## Chlamydomonas reinhardtii RPS10 Ribosomal protein S10 [A8J4Q3]

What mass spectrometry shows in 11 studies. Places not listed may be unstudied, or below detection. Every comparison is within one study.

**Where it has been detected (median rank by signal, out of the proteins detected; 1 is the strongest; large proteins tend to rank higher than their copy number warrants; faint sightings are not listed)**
- cultured cells; rank 240 of 1900 (10 studies, middle half 190 to 380)

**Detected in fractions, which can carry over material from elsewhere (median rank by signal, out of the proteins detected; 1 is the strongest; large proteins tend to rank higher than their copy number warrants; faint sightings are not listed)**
- cultured cells, extracellular vesicles; rank 210 of 1400 (1 study)

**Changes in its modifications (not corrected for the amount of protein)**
- S162 phosphorylation (CHLRE_09g411100v5): high light for 24 h vs normal light, in Chlamydomonas reinhardtii cells grown photoautotrophically in TP medium (strains CC-124, CC-125 and CC-4375 IFT46::YFP): 2.7-fold higher (n=12)